# CDH3 Cadherin-3 in Bos taurus

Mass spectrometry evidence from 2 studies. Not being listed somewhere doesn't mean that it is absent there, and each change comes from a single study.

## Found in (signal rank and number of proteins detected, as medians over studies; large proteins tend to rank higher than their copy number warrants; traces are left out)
- 4-6 cell embryo: rank 480 of 1600 (1 study)
- 8-12 cell embryo: rank 650 of 1600 (1 study)
- embryo: rank 930 of 1700 (1 study)